# CCDC78 Coiled-coil domain-containing protein 78 in Homo sapiens

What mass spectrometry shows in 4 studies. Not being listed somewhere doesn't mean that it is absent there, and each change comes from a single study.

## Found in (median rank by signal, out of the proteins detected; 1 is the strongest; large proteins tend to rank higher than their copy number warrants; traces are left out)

- bronchoalveolar lavage fluid: no. 2000 of 4600 (1 study)
- nasal epithelium ALI culture: no. 2000 of 4300 (1 study)
- nasal epithelium ALI culture (Homo sapiens with Severe acute respiratory syndrome coronavirus 2): no. 2100 of 4300 (1 study)
- SW480 cells: no. 3900 of 7900 (1 study)
- SW620 cells: no. 4100 of 7900 (1 study)

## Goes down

- invasive carcinoma vs FOXJ1-negative epithelium, in laser-microdissected epithelial cells from human fallopian tube lesions and high-grade serous carcinoma: quantified only in FOXJ1 negative (n=6)

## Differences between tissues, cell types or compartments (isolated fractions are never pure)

- FOXJ1-positive vs FOXJ1-negative epithelium, in laser-microdissected epithelial cells from human fallopian tube lesions and high-grade serous carcinoma: 4.1x higher (n=25)